At2g25800 ((thale cress) hypothetical protein), Arabidopsis thaliana [AT2G25800]

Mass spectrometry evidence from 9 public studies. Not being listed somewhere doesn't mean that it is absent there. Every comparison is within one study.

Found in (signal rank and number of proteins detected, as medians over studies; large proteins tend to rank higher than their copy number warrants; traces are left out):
• root [#3800 of 7600 (3 studies, 2400 to 3900)]
• seedling [#3200 of 5600 (4 studies, 2000 to 4300)]
• shoot [#3800 of 6100 (2 studies, 3600 to 4000)]
• seed [#5000 of 7800 (1 study)]

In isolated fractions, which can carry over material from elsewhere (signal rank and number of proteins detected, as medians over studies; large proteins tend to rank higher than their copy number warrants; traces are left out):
• cultured cells, clathrin-coated vesicles [#180 of 3400 (1 study)]

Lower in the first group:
• whole seedlings of Arabidopsis thaliana Col-0 grown 3 days in the dark; 48 h white light vs 0 h (etiolated): 4.4x (n=3)
• whole seedlings of Arabidopsis thaliana Col-0 grown 3 days in the dark; 72 h white light vs 0 h (etiolated): 9.9x (n=3)
• whole seedlings of Arabidopsis thaliana Col-0 grown 3 days in the dark; 96 h white light vs 0 h (etiolated): 11x (n=3)